Candida albicans RPB4 – DNA-directed RNA polymerase II subunit

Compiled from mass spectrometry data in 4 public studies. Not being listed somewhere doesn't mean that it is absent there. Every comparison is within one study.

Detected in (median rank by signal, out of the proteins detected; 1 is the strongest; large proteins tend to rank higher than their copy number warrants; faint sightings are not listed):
- cultured cells: no. 1800 of 3600 (3 studies, 940 to 1900)
- bone marrow-derived macrophages (Mus musculus with Candida albicans): no. 5000 of 9300 (1 study)

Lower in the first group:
- gid4 deletion vs wild type, 15 min copper stress, in Candida albicans cells: 1.6-fold (n=3)
- 15 min copper stress vs before copper, wild type, in Candida albicans cells: 2-fold (n=3)